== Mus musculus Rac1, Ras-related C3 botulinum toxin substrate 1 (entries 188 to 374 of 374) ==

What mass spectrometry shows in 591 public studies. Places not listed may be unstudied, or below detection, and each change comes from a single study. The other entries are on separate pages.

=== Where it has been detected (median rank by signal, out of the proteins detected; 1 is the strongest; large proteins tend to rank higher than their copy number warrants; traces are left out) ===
• extensor digitorum longus muscle  rank 610 of 1600 (1 study)
• sperm  rank 1000 of 4600 (2 studies, 980 to 1100)
• heart left ventricle  rank 1100 of 5100 (2 studies, 780 to 1400)
• large intestine  rank 1300 of 7300 (1 study)
• podocytes  rank 1400 of 7400 (1 study)
• ML-1 cells  rank 1300 of 7000 (1 study)
• brown adipose tissue  rank 1100 of 4700 (5 studies, 500 to 3100)
• fetal liver HSPCs  rank 990 of 3800 (1 study)
• mini-oocytes  rank 1300 of 6000 (1 study)
• spermatocytes  rank 1400 of 7000 (1 study)
• quadriceps muscle  rank 1100 of 4200 (2 studies, 590 to 1700)
• gonadal adipose tissue  rank 1400 of 6400 (1 study)
• dorsal root ganglion macrophages  rank 790 of 1900 (1 study)
• embryo head  rank 1600 of 7400 (1 study)
• primary hepatocytes  rank 1300 of 4900 (2 studies, 840 to 1800)
• middle cerebral artery  rank 620 of 1100 (1 study)
• hepatocytes  rank 1500 of 6600 (3 studies, 560 to 2400)
• prefrontal cortex  rank 1400 of 5500 (2 studies, 1300 to 1500)
• kidney abscess (Mus musculus with Staphylococcus aureus)  rank 880 of 2100 (1 study)
• cardiomyocytes  rank 1200 of 3900 (2 studies, 570 to 1900)
• Hoxb8-FL cells  rank 1000 of 2600 (1 study)
• cortical GFP-negative cells  rank 1200 of 3900 (2 studies, 1000 to 1500)
• kidney (Mus musculus with Mouse kidney parvovirus)  rank 910 of 2100 (1 study)
• granulosa cells  rank 1100 of 3200 (1 study)
• colon enterocytes  rank 780 of 1500 (1 study)
• heart infarct border zone  rank 1100 of 2900 (1 study)
• kidney cortex  rank 850 of 1800 (1 study)
• intestinal crypts  rank 1300 of 4100 (1 study)
• dentate gyrus granule cell layer  rank 1300 of 3700 (1 study)
• colonic mucus  rank 810 of 1500 (1 study)
• colon absorptive progenitor cells  rank 850 of 1600 (1 study)
• colon crypt stem cells  rank 850 of 1600 (1 study)
• immortalized macrophages  rank 1500 of 4900 (1 study)
• hematopoietic stem cells  rank 1700 of 4900 (2 studies, 380 to 3000)
• colon epithelium (Mus musculus with Citrobacter rodentium)  rank 2200 of 6300 (1 study)
• muscle satellite cells  rank 1500 of 2700 (1 study)
• MH22a cells  rank 2400 of 6300 (1 study)
• B cells  rank 2500 of 7000 (2 studies, 68 to 4900)
• round spermatids  rank 3000 of 7000 (1 study)
• midbrain  rank 3000 of 5100 (1 study)

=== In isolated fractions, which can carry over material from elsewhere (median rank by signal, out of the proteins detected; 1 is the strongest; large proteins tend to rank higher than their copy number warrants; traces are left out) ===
• bone marrow, membranes  rank 36 of 8500 (1 study)
• lung, nuclear extract  rank 83 of 7400 (1 study)
• small intestinal epithelial cells, membranes  rank 98 of 6400 (1 study)
• K7M2 cells, extracellular vesicles  rank 37 of 700 (1 study)
• brain, extracellular vesicles  rank 74 of 2400 (2 studies, 51 to 97)
• lung, extracellular vesicles  rank 85 of 2600 (1 study)
• T-cell blasts, T-cell immunological synaptosomes  rank 100 of 3300 (1 study)
• dermal fibroblasts, extracellular matrix  rank 28 of 250 (1 study)
• GT1-7 cells, light organelle pellet  rank 110 of 3500 (1 study)
• bone marrow-derived macrophages, phagosomes  rank 84 of 2100 (1 study)
• brain, myelin  rank 47 of 640 (5 studies, 36 to 94)
• brain and spinal cord, myelin  rank 120 of 4400 (1 study)
• striatum, synaptic membranes  rank 100 of 3000 (1 study)
• E0771 LM2 cells, plasma membrane  rank 110 of 3300 (1 study)
• cerebral cortex, cytosol  rank 180 of 8200 (1 study)
• cerebral cortex, synaptoneurosomes  rank 200 of 8600 (1 study)
• C2C12 cells, cytoplasm  rank 190 of 6900 (1 study)
• hippocampus, synaptic membranes  rank 130 of 2900 (1 study)
• hippocampus, cytosol  rank 220 of 7800 (1 study)
• striatum, synaptosomes  rank 220 of 7800 (1 study)
• bone marrow, cytoplasm  rank 210 of 7300 (1 study)
• brain microvessels, microvascular fragments  rank 240 of 9100 (1 study)
• mesothelial cells, membranes  rank 200 of 6000 (1 study)
• inferior colliculus, synaptosome-enriched P2 fraction  rank 180 of 4700 (1 study)
• T-cell blasts, exosomes  rank 150 of 3100 (1 study)
• gonadal white adipocytes, culture medium  rank 220 of 6900 (1 study)
• C2C12 cells, nucleus  rank 200 of 5800 (1 study)
• cultured cancer cell lines, extracellular vesicles  rank 100 of 1400 (1 study)
• hippocampus, synaptosomes  rank 200 of 4800 (5 studies, 89 to 700)
• cerebellum, synaptic membranes  rank 160 of 3000 (1 study)
• hepatic stellate cells, cytosol  rank 160 of 3100 (1 study)
• tail tendon, soluble fraction  rank 160 of 2600 (1 study)
• prefrontal cortex, synaptic membranes  rank 180 of 3100 (1 study)
• C2C12 cells, extracellular vesicles  rank 77 of 540 (1 study)
• kidney, nuclear extract  rank 280 of 7200 (1 study)
• cerebral cortex, synaptosomes  rank 280 of 6400 (2 studies, 180 to 370)
• small intestinal epithelial cells, cytosol  rank 240 of 4900 (1 study)
• blood plasma, extracellular vesicles  rank 120 of 1100 (2 studies, 42 to 190)
• 67NR cells, extracellular vesicles  rank 84 of 510 (1 study)
• brown adipocytes, mitochondria  rank 210 of 3200 (1 study)
• brain endothelial cells, extracellular vesicles  rank 260 of 4900 (1 study)
• MH-S cells, extracellular vesicles  rank 240 of 4300 (1 study)
• hepatic stellate cells, membranes  rank 240 of 3900 (1 study)
• Melan-A cells, extracellular vesicles  rank 110 of 830 (1 study)
• hippocampus, autophagic vesicles  rank 170 of 1800 (1 study)
• heart left ventricle, soluble fraction  rank 300 of 5500 (1 study)
• B16-F10 cells, extracellular vesicles  rank 150 of 1300 (1 study)
• MC3T3-E1 cells, matrix vesicles  rank 170 of 1600 (1 study)
• 4T1 cells, microvesicles  rank 91 of 460 (1 study)
• skeletal muscle, soluble fraction  rank 240 of 3100 (1 study)
• frontal cortex, synaptosomes  rank 240 of 3000 (1 study)
• synaptosomes  rank 180 of 1600 (1 study)
• striatum synaptosomes, synaptosomes  rank 230 of 2500 (1 study)
• GT1-7 cells, mitochondria  rank 270 of 3400 (1 study)
• mesothelial cells, cytosol  rank 320 of 4200 (1 study)
• 4T1 cells, extracellular vesicles  rank 160 of 1100 (1 study)
• cancer-associated fibroblasts, culture medium  rank 290 of 3400 (1 study)
• pancreatic ductal adenocarcinoma cells, integrin adhesion complexes  rank 110 of 420 (1 study)
• retina, membranes  rank 270 of 2600 (2 studies, 210 to 340)
• brain, mitochondria  rank 280 of 2700 (2 studies, 250 to 310)
• dermal microvascular endothelial cells, extracellular vesicles  rank 330 of 3300 (1 study)
• liver, nuclear extract  rank 490 of 6500 (1 study)
• tail tendon, high salt/SDS extract  rank 200 of 1100 (1 study)
• brain, synaptoneurosomes  rank 420 of 4300 (1 study)
• hippocampus, soluble fraction  rank 250 of 1500 (1 study)
• spinal cord, insoluble fraction  rank 430 of 3800 (1 study)
• cytotoxic T cells, extracellular vesicles  rank 280 of 1500 (1 study)
• MC38 cells, culture medium  rank 310 of 1800 (1 study)
• spleen, integral membranes  rank 360 of 2200 (1 study)
• iKras PDAC cells, OOPS organic phase  rank 420 of 2800 (1 study)
• striatum, crude synaptosomes  rank 230 of 830 (1 study)
• 3T3-J2 fibroblasts, culture medium  rank 260 of 1100 (1 study)
• forebrain, integral membranes  rank 400 of 1900 (1 study)
• lung, integral membranes  rank 440 of 2200 (1 study)
• hippocampus, FACS-sorted mossy fiber synaptosomes  rank 470 of 2400 (1 study)
• dental epithelium, nucleus  rank 430 of 2000 (1 study)
• intestine, integral membranes  rank 450 of 1900 (1 study)
• cortical neurons, membranes  rank 480 of 1900 (1 study)
• urinary bladder, integral membranes  rank 480 of 1800 (1 study)
• neocortex, polysomes  rank 520 of 2000 (1 study)
• brain, membranes  rank 740 of 3900 (3 studies, 81 to 820)
• kidney, integral membranes  rank 500 of 1700 (1 study)
• heart, decellularized extracellular matrix  rank 610 of 2600 (1 study)
• bone marrow-derived dendritic cells, phagosomes  rank 610 of 2300 (1 study)
• liver, mitochondria  rank 670 of 2500 (2 studies, 630 to 700)
• retina outer nuclear layer, outer nuclear layer  rank 890 of 3200 (1 study)
• liver, cytoplasm  rank 1300 of 6600 (1 study)
• liver, membranes  rank 980 of 3500 (1 study)
• embryonic stem cells, chromatin  rank 2400 of 7900 (1 study)

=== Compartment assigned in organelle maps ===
• plasma membrane  cortical neurons, E14TG2a cells
• cytoplasm  liver

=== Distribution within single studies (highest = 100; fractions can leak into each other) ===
• lung 100, spleen 53, thymus 34, kidney 6
• late 2-cell embryo 100, 4-cell embryo 92, late 1-cell embryo 85, morula 85, down to blastocyst 50
• microglia 100, cultured microglia 77, BV-2 cells 36
• brain 100, kidney 45, liver 37
• brain 100, spleen 62, bone marrow 51, lung 49, down to liver 10
• dorsal spinal cord 100, sciatic nerve 78, dorsal root ganglion 51, paw skin 35
• fractions of 4T1 cells: small extracellular vesicles 100, blebbisomes 77, large extracellular vesicles 50, motile vesicles 49, down to 2800 g pellet 47

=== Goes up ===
• Cstb knockout vs wild type — cerebellar synaptosomes of postnatal day 14 mice — 1.5x (n=5)
• MYC-driven hepatocellular carcinoma (MYC on) vs normal liver (MYC off) — liver of LAP-tTA/tetO-MYC mice — 2.9x (n=9)
• E17 vs E15.5 — polysome fraction from neocortex of CD-1 mice — 1.5x (n=3)
• valinomycin with oleic acid vs valinomycin alone — mouse NIH-3T3 fibroblasts — 1.6x (n=3)
• Pkp2 conditional knockout vs control — right ventricle of mice — 1.5x (n=5)
• round spermatids vs late diplotene spermatocytes — sorted male germ cells from mouse testis — 11x (n=3)
• 4 weeks vs 1 week of age — spleen of C57BL/6J mice — 1.7x (n=10)
• Pax6+/- mutant vs Pax6+/+ control, basal tears — tears of adult female mice — 1.6x (n=5)
• proximal tubule megalin deletion vs Cre-negative control, before cardiac arrest and CPR — 24 h urine collections from adult LRP2(fl/fl);apoE-Cre mice — 9.3x (n=2)

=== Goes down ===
• low-quality vs standard-quality feeder layer, medium at 6 h — conditioned medium of lethally irradiated mouse 3T3-J2 fibroblast feeder cells — 2.2x (n=3)
• activated vs naive — primary B cells from mouse lymph nodes — 1.8x (n=3)
• LPS and IL-4 (24 h) vs naive — CD19+ B cells sorted from lymph nodes of adult C57BL/6 mice — 1.8x (n=3)
• anti-CD40 + IL-4 (40 h) vs naive — B cells purified from lymph nodes of adult C57BL/6 mice — 2.2x (n=3)
• anti-IgM (40 h) vs naive — B cells purified from lymph nodes of adult C57BL/6 mice — 2.4x (n=3)
• anti-IgM + anti-CD40 (40 h) vs naive — B cells purified from lymph nodes of adult C57BL/6 mice — 2.6x (n=3)
• anti-IgM + anti-CD40 + IL-4 (40 h) vs naive — B cells purified from lymph nodes of adult C57BL/6 mice — 3x (n=3)
• anti-IgM + IL-4 (40 h) vs naive — B cells purified from lymph nodes of adult C57BL/6 mice — 2.7x (n=3)
• DSS colitis day 80 vs healthy — decellularized extracellular matrix of colon from mice — 1.7x (n=5)
• wild-type C. rodentium-attached cells (6 dpi) vs uninfected — EpCAM+ colonic epithelial cells sorted from distal colon of C57BL/6 mice — 1.4x (n=3)
• CRM12 C. rodentium-attached cells (6 dpi) vs uninfected — EpCAM+ colonic epithelial cells sorted from distal colon of C57BL/6 mice — 1.4x (n=3)
• 4 weeks high-fat diet then 4 weeks chow vs 8 weeks regular chow — epididymal visceral white adipose tissue of mice — 1.6x (n=5)
• GLP-1RA vs vehicle — hypothalamus of male diet-induced obese C57BL/6J mice — 2x (n=5)
• AML1-ETO-driven vs MLL-AF9-driven leukemia — leukemia stem cell-enriched GFP+Kit+ bone marrow cells from mice transplanted with LSK cells transduced with an oncogene — 1.7x (n=4)
• DEN-induced tumor vs saline-treated liver — mitochondria isolated from liver of adult C3H/HeJ mice — 2.2x (n=8)
• DEN-induced tumor vs nontumor tissue of DEN-treated mice — mitochondria isolated from liver of adult C3H/HeJ mice — 1.6x (n=9)
• IMT vs vehicle, both on a chow diet — ultrapure mitochondria isolated from liver of adult male C57BL/6N mice on a chow diet — 1.6x (n=3)
• day 21 vs day 7 of osteogenic differentiation — matrix vesicles isolated from extracellular matrix of MC3T3-E1 mouse osteoblast cultures — 1.6x (n=3)
• 24 h activation with anti-CD3/CD28 vs resting, young mice — naive CD4+ T cells purified from spleens of mice — 1.6x (n=3)
• early diplotene vs late pachytene spermatocytes — sorted male germ cells from mouse testis — 4.9x (n=3)

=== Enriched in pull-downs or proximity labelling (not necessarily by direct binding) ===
• astrocyte TurboID endfoot pull-down vs tdTomato control pull-down, both PBS-injected — streptavidin pull-downs of biotinylated proteins from isolated cortical blood vessels of adult mice with astrocyte-specific AAV expression — 3.7x (n=3)
• astrocyte TurboID endfoot pull-down vs tdTomato control pull-down, both LPS-injected — streptavidin pull-downs of biotinylated proteins from isolated cortical blood vessels of adult mice with astrocyte-specific AAV expression — 3.9x (n=3)

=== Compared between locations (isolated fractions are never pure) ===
• MoVes vs small EVs — extracellular vesicles from mouse 4T1 breast cancer cells — 1.8x lower (n=3)
• brain capillary fraction vs whole brain lysate — Mus musculus — 2.8x lower (n=4)
• GFP-positive interneurons vs GFP-negative cells, both sham — Mus musculus — 1.7x lower (n=6)
• cTECs vs mTECs — Mus musculus — 1.4x higher (n=3)
• dorsal spinal cord vs dorsal root ganglia — Mus musculus — 1.9x higher (n=6)
• kidney vs brain — Mus musculus — 2.3x lower (n=2)
• kidney vs liver, ZT4 — Mus musculus nuclear extract — 1.8x higher (n=3)
• kidney vs liver, ZT10 — Mus musculus nuclear extract — 2.1x higher (n=3)
• liver vs brain — Mus musculus — 2.8x lower (n=2)
• lung vs kidney — Mus musculus — 12x higher (n=3)
• lung vs liver, ZT7 — Mus musculus nuclear extract — 5x higher (n=3)
• lung vs liver, ZT10 — Mus musculus nuclear extract — 3.1x higher (n=3)
• outer nuclear layer vs photoreceptor segments, in control mice — Mus musculus — 1.6x higher (n=6)
• TIS vs parental cell lysate — Mus musculus T-cell blasts — 8.8x higher (n=3)
• exosomes vs parental cell lysate — Mus musculus T-cell blasts — 7.6x higher (n=3)
• TIS vs parental cell lysate — Mus musculus T-cell blasts — 9.1x higher (n=3)
• exosomes vs parental cell lysate — Mus musculus T-cell blasts — 7.4x higher (n=3)
• thymus vs spleen — Mus musculus — 1.8x lower (n=3)